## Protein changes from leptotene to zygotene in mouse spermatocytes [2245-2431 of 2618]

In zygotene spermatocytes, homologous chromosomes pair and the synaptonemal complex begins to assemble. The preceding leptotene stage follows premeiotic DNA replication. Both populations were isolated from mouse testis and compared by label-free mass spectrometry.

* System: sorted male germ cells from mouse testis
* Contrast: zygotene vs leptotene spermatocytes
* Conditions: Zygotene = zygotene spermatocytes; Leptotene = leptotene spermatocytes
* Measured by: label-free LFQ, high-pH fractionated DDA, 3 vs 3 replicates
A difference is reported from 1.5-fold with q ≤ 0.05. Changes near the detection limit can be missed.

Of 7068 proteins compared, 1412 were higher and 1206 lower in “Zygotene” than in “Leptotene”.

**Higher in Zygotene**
gene name	accession	protein	fold change	q
Kifc1	Q9QWT9	Kinesin-like protein KIFC1	1.7×	4e-05
Dld	O08749	Dihydrolipoyl dehydrogenase, mitochondrial	1.7×	1e-05
Recql	Q9Z129	ATP-dependent DNA helicase Q1	1.7×	8e-05
Shoc1	A2ALV5	Protein shortage in chiasmata 1 ortholog	1.7×	0.0004
Gys1	Q9Z1E4	Glycogen [starch] synthase, muscle	1.7×	0.04
Sdhb	Q9CQA3	Succinate dehydrogenase [ubiquinone] iron-sulfur subunit, mitochondrial	1.7×	0.0004
Csnk1g3	Q8C4X2	Casein kinase I isoform gamma-3	1.7×	0.01
Apmap	Q9D7N9	Adipocyte plasma membrane-associated protein	1.7×	3e-05
Sumo1	P63166	Small ubiquitin-related modifier 1	1.7×	3e-05
Sun1	Q9D666	SUN domain-containing protein 1	1.7×	3e-05
Cab39l	Q9DB16	Calcium-binding protein 39-like	1.7×	0.007
Dapk3	O54784	Death-associated protein kinase 3	1.7×	0.02
Ubn1	Q4G0F8	Ubinuclein-1	1.7×	0.03
Tax1bp1	Q3UKC1	Tax1-binding protein 1 homolog	1.7×	0.0002
Clu	Q06890	Clusterin	1.7×	0.01
Nkiras2	Q9CR56	NF-kappa-B inhibitor-interacting Ras-like protein 2	1.7×	0.001
H4c1	P62806	Histone H4	1.7×	1e-05
Dnaja3	Q99M87	DnaJ homolog subfamily A member 3, mitochondrial	1.7×	9e-05
Numb	Q9QZS3	Protein numb homolog	1.7×	0.0004
Hsp90b1	P08113	Endoplasmin	1.7×	1e-05
Man1a2	P39098	Mannosyl-oligosaccharide 1,2-alpha-mannosidase IB	1.7×	0.003
Suclg2	Q9Z2I8	Succinate--CoA ligase [GDP-forming] subunit beta, mitochondrial	1.7×	0.003
Vdac3	Q60931	Non-selective voltage-gated ion channel VDAC3	1.7×	1e-05
Nomo1	Q6GQT9	BOS complex subunit NOMO1	1.7×	3e-05
Rpl35	Q6ZWV7	Large ribosomal subunit protein uL29	1.7×	2e-05
Strip2	Q8C9H6	Striatin-interacting proteins 2	1.7×	0.02
Gls	D3Z7P3	Glutaminase kidney isoform, mitochondrial	1.7×	4e-05
Pcbp3	P57722	Poly(rC)-binding protein 3	1.7×	0.0007
Mta3	Q924K8	Metastasis-associated protein MTA3	1.7×	0.02
Tsr2	Q8C8T8	Pre-rRNA-processing protein TSR2 homolog	1.7×	0.0001
Txlng	Q8BHN1	Gamma-taxilin	1.7×	0.005
Sypl1	O09117	Synaptophysin-like protein 1	1.7×	0.001
Mia3	Q8BI84	Transport and Golgi organization protein 1 homolog	1.7×	0.0002
Kif21b	Q9QXL1	Kinesin-like protein KIF21B	1.7×	0.007
Slc4a2	P13808	Anion exchange protein 2	1.7×	0.01
Tnip1	Q9WUU8	TNFAIP3-interacting protein 1	1.7×	0.008
Aasdhppt	Q9CQF6	L-aminoadipate-semialdehyde dehydrogenase-phosphopantetheinyl transferase	1.7×	0.001
Tm9sf2	P58021	Transmembrane 9 superfamily member 2	1.7×	5e-05
Sowahc	Q8C0J6	Ankyrin repeat domain-containing protein SOWAHC	1.6×	0.03
Eral1	Q9CZU4	GTPase Era, mitochondrial	1.6×	0.0007
Myh14	Q6URW6	Myosin-14	1.6×	0.02
Bap1	Q99PU7	Ubiquitin carboxyl-terminal hydrolase BAP1	1.6×	0.02
Ap4s1	Q9WVL1	AP-4 complex subunit sigma-1	1.6×	0.003
Pnpla6	Q3TRM4	Patatin-like phospholipase domain-containing protein 6	1.6×	0.007
Ltn1	Q6A009	E3 ubiquitin-protein ligase listerin	1.6×	0.0009
Cenpq	Q9CPQ5	Centromere protein Q	1.6×	0.002
Q9CQ90	Q9CQ90	Uncharacterized protein C9orf85 homolog	1.6×	0.03
Stx4	P70452	Syntaxin-4	1.6×	0.009
Mtg1	Q8R2R6	Mitochondrial ribosome-associated GTPase 1	1.6×	0.002
Metap1d	Q9CPW9	Methionine aminopeptidase 1D, mitochondrial	1.6×	0.008
Mydgf	Q9CPT4	Myeloid-derived growth factor	1.6×	0.004
Bag5	Q8CI32	BAG family molecular chaperone regulator 5	1.6×	0.0001
Ctnnbip1	Q9JJN6	Beta-catenin-interacting protein 1	1.6×	0.007
Ttll5	Q8CHB8	Tubulin polyglutamylase TTLL5	1.6×	0.008
Efr3a	Q8BG67	Protein EFR3 homolog A	1.6×	0.0001
Jmjd1c	Q69ZK6	Probable JmjC domain-containing histone demethylation protein 2C	1.6×	0.0006
Borcs7	Q9CRC6	BLOC-1-related complex subunit 7	1.6×	4e-05
Pacrgl	Q9D3X5	PACRG-like protein	1.6×	0.006
Zdhhc4	Q9D6H5	Palmitoyltransferase ZDHHC4	1.6×	0.02
Ccdc122	Q8BVN0	Coiled-coil domain-containing protein 122	1.6×	0.02
Gba1	P17439	Lysosomal acid glucosylceramidase	1.6×	0.002
Cask	O70589	Peripheral plasma membrane protein CASK	1.6×	0.02
Nob1	Q8BW10	RNA-binding protein NOB1	1.6×	0.001
Sqle	P52019	Squalene monooxygenase	1.6×	0.01
Ckap5	A2AGT5	Cytoskeleton-associated protein 5	1.6×	2e-05
Ndufb9	Q9CQJ8	NADH dehydrogenase [ubiquinone] 1 beta subcomplex subunit 9	1.6×	8e-05
Rmnd1	Q8CI78	Required for meiotic nuclear division protein 1 homolog	1.6×	0.03
Anln	Q8K298	Anillin	1.6×	2e-05
Znf768	Q8R0T2	Zinc finger protein 768	1.6×	0.05
Pced1b	Q8BGX1	PC-esterase domain-containing protein 1B	1.6×	0.02
Mcph1	Q7TT79	Microcephalin	1.6×	0.04
Ppm1b	P36993	Protein phosphatase 1B	1.6×	0.0006
Mrps14	Q9CR88	Small ribosomal subunit protein uS14m	1.6×	0.003
Sike1	Q9CPR7	Suppressor of IKBKE 1	1.6×	0.002
Tomm7	Q9D173	Mitochondrial import receptor subunit TOM7 homolog	1.6×	0.02
Ipo13	Q8K0C1	Importin-13	1.6×	0.0008
H1-0	P10922	Histone H1.0	1.6×	0.0009
Mrpl30	Q9D7N6	Large ribosomal subunit protein uL30m	1.6×	0.001
Tmed9	Q99KF1	Transmembrane emp24 domain-containing protein 9	1.6×	4e-05
Ulk4	Q3V129	Serine/threonine-protein kinase ULK4	1.6×	0.02
Txn2	P97493	Thioredoxin, mitochondrial	1.6×	0.0005
Coq9	Q8K1Z0	Ubiquinone biosynthesis protein COQ9, mitochondrial	1.6×	0.0003
Mfsd10	Q9D2V8	Major facilitator superfamily domain-containing protein 10	1.6×	0.04
Uggt1	Q6P5E4	UDP-glucose:glycoprotein glucosyltransferase 1	1.6×	2e-05
Aktip	Q64362	AKT-interacting protein	1.6×	0.009
Kif27	Q7M6Z4	Kinesin-like protein KIF27	1.6×	0.0004
Mtx1	P47802	Metaxin-1	1.6×	0.0002
Erp44	Q9D1Q6	Endoplasmic reticulum resident protein 44	1.6×	5e-05
Mrps17	Q9CQE3	Small ribosomal subunit protein uS17m	1.6×	0.0005
Usp4	P35123	Ubiquitin carboxyl-terminal hydrolase 4	1.6×	0.0002
Trappc2	Q9CQP2	Trafficking protein particle complex subunit 2	1.6×	0.007
Vps72	Q62481	Vacuolar protein sorting-associated protein 72 homolog	1.6×	0.01
Ppp4r4	Q8C0Y0	Serine/threonine-protein phosphatase 4 regulatory subunit 4	1.6×	0.001
Zmpste24	Q80W54	CAAX prenyl protease 1 homolog	1.6×	0.0004

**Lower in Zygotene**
gene	protein id	protein	fold change	q
Spats2	Q8K1N4	Spermatogenesis-associated serine-rich protein 2	1.6×	0.0002
Gpi	P06745	Glucose-6-phosphate isomerase	1.6×	0.0001
Umps	P13439	Uridine 5'-monophosphate synthase	1.6×	2e-05
Pus7l	Q8CE46	Pseudouridylate synthase PUS7L	1.6×	0.03
Ap5b1	Q3TAP4	AP-5 complex subunit beta-1	1.6×	0.01
Uhrf1	Q8VDF2	E3 ubiquitin-protein ligase UHRF1	1.6×	0.0003
Prepl	Q8C167	Prolyl endopeptidase-like	1.6×	0.002
Tbc1d4	Q8BYJ6	TBC1 domain family member 4	1.6×	0.003
Gtf3c5	Q8R2T8	General transcription factor 3C polypeptide 5	1.6×	0.03
Ptbp1	P17225	Polypyrimidine tract-binding protein 1	1.5×	0.0001
Mpg	Q04841	DNA-3-methyladenine glycosylase	1.5×	0.001
Aldh16a1	Q571I9	Aldehyde dehydrogenase family 16 member A1	1.5×	0.0004
Rtf2	Q99K95	Replication termination factor 2	1.5×	0.008
Hmgn5	Q9JL35	High mobility group nucleosome-binding domain-containing protein 5	1.5×	0.004
Pfn2	Q9JJV2	Profilin-2	1.5×	0.003
Haus4	Q8BFT2	HAUS augmin-like complex subunit 4	1.5×	0.003
Acsbg1	Q99PU5	Long-chain-fatty-acid--CoA ligase ACSBG1	1.5×	0.002
Dock9	Q8BIK4	Dedicator of cytokinesis protein 9	1.5×	0.0005
Plcl2	Q8K394	Inactive phospholipase C-like protein 2	1.5×	0.03
Dbnl	Q62418	Drebrin-like protein	1.5×	2e-05
Rragc	Q99K70	Ras-related GTP-binding protein C	1.5×	0.004
Parg	O88622	Poly(ADP-ribose) glycohydrolase	1.5×	7e-05
Eci2	Q9WUR2	Enoyl-CoA delta isomerase 2	1.5×	0.007
Ppt1	O88531	Palmitoyl-protein thioesterase 1	1.5×	0.002
Necap1	Q9CR95	Adaptin ear-binding coat-associated protein 1	1.5×	0.001
Eif3f	Q9DCH4	Eukaryotic translation initiation factor 3 subunit F	1.5×	0.0002
Pqbp1	Q91VJ5	Polyglutamine-binding protein 1	1.5×	0.02
Rhoa/Rhoc	Q9QUI0	Transforming protein RhoA	1.5×	3e-05
Abi1	Q8CBW3	Abl interactor 1	1.5×	0.0009
Pip5k1a	P70182	Phosphatidylinositol 4-phosphate 5-kinase type-1 alpha	1.5×	0.04
Dis3	Q9CSH3	Exosome complex exonuclease RRP44	1.5×	2e-05
Utp6	Q8VCY6	U3 small nucleolar RNA-associated protein 6 homolog	1.5×	9e-05
Ywhab	Q9CQV8	14-3-3 protein beta/alpha	1.5×	0.003
Rbbp9	O88851	Serine hydrolase RBBP9	1.5×	0.001
Stk39	Q9Z1W9	STE20/SPS1-related proline-alanine-rich protein kinase	1.5×	0.005
Atxn3	Q9CVD2	Ataxin-3	1.5×	0.0004
Eipr1	Q8K0G5	EARP and GARP complex-interacting protein 1	1.5×	0.0003
Anxa1	P10107	Annexin A1	1.5×	0.02
Mier3	Q3UHF3	Mesoderm induction early response protein 3	1.5×	0.007
Eif2b5	Q8CHW4	Translation initiation factor eIF2B subunit epsilon	1.5×	2e-05
Dpf1	Q9QX66	Zinc finger protein neuro-d4	1.5×	0.009
Leo1	Q5XJE5	RNA polymerase-associated protein LEO1	1.5×	0.0001
Gapdh	P16858	Glyceraldehyde-3-phosphate dehydrogenase	1.5×	0.0001
Rps9	Q6ZWN5	Small ribosomal subunit protein uS4	1.5×	0.0003
Prorsd1	Q9D820	Prolyl-tRNA synthetase associated domain-containing protein 1	1.5×	0.01
Tp53bp2	Q8CG79	Apoptosis-stimulating of p53 protein 2	1.5×	0.004
Psmd14	O35593	26S proteasome non-ATPase regulatory subunit 14	1.5×	0.0007
DSCC1	Q14AI0	Sister chromatid cohesion protein DCC1	1.5×	0.009
Raver1	Q9CW46	Ribonucleoprotein PTB-binding 1	1.5×	0.0006
Ciao2a	Q9DCL2	Cytosolic iron-sulfur assembly component 2A	1.5×	0.02
Nfat5	Q9WV30	Nuclear factor of activated T-cells 5	1.5×	0.04
Actl6a	Q9Z2N8	Actin-like protein 6A	1.5×	0.0002
Prmt7	Q922X9	Protein arginine N-methyltransferase 7	1.5×	3e-05
Fbxo7	Q3U7U3	F-box only protein 7	1.5×	0.0003
Nelfa	Q8BG30	Negative elongation factor A	1.5×	0.0001
Cyp11a1	Q9QZ82	Cholesterol side-chain cleavage enzyme, mitochondrial	1.5×	0.02
Dus1l	Q8C2P3	tRNA-dihydrouridine(16/17) synthase [NAD(P)(+)]-like	1.5×	0.002
Unc119b	Q8C4B4	Protein unc-119 homolog B	1.5×	0.0002
Nudt16	Q6P3D0	U8 snoRNA-decapping enzyme	1.5×	0.002
Rps24	P62849	Small ribosomal subunit protein eS24	1.5×	0.002
Rnf20	Q5DTM8	E3 ubiquitin-protein ligase BRE1A	1.5×	0.0001
Ercc5	P35689	DNA excision repair protein ERCC-5	1.5×	0.008
Tpm1	P58771	Tropomyosin alpha-1 chain	1.5×	0.002
Cdc37	Q61081	Hsp90 co-chaperone Cdc37	1.5×	0.0001
Cdc27	A2A6Q5	Cell division cycle protein 27 homolog	1.5×	0.01
Cops6	O88545	COP9 signalosome complex subunit 6	1.5×	0.0005
Ctnna1	P26231	Catenin alpha-1	1.5×	4e-05
Papss1	Q60967	Bifunctional 3'-phosphoadenosine 5'-phosphosulfate synthase 1	1.5×	0.0005
Vars1	Q9Z1Q9	Valine--tRNA ligase	1.5×	3e-05
Ktn1	Q61595	Kinectin	1.5×	0.02
Dbi	P31786	Acyl-CoA-binding protein	1.5×	3e-05
Arfgap1	Q9EPJ9	ADP-ribosylation factor GTPase-activating protein 1	1.5×	0.0002
Cc2d1a	Q8K1A6	Coiled-coil and C2 domain-containing protein 1A	1.5×	0.0005
Sptan1	P16546	Spectrin alpha chain, non-erythrocytic 1	1.5×	3e-05
Adprs	Q8CG72	ADP-ribosylhydrolase ARH3	1.5×	0.0007
Gsk3b	Q9WV60	Glycogen synthase kinase-3 beta	1.5×	0.0007
Crabp1	P62965	Cellular retinoic acid-binding protein 1	1.5×	0.0001
Dnttip2	Q8R2M2	Deoxynucleotidyltransferase terminal-interacting protein 2	1.5×	0.001
Ube2v2	Q9D2M8	Ubiquitin-conjugating enzyme E2 variant 2	1.5×	0.0003
Npc2	Q9Z0J0	NPC intracellular cholesterol transporter 2	1.5×	0.004
Fabp5	Q05816	Fatty acid-binding protein 5	1.5×	0.0005
Prmt1	Q9JIF0	Protein arginine N-methyltransferase 1	1.5×	3e-05
Rps19bp1	Q8C6B9	Active regulator of SIRT1	1.5×	0.002
Brk1	Q91VR8	Protein BRICK1	1.5×	0.001
Tnks/Tnks2	Q6PFX9	Poly [ADP-ribose] polymerase tankyrase-1	1.5×	0.04
Ywhah	P68510	14-3-3 protein eta	1.5×	0.001
Cyth1	Q9QX11	Cytohesin-1	1.5×	0.02
Wrap53	Q8VC51	Telomerase Cajal body protein 1	1.5×	0.02
Mapk8	Q91Y86	Mitogen-activated protein kinase 8	1.5×	0.0004
Limd2	Q8BGB5	LIM domain-containing protein 2	1.5×	0.001
Ubl4a	P21126	Ubiquitin-like protein 4A	1.5×	0.0006
Dennd6a	Q8BH65	Protein DENND6A	1.5×	0.04
Ppp6r1	Q7TSI3	Serine/threonine-protein phosphatase 6 regulatory subunit 1	1.5×	0.0001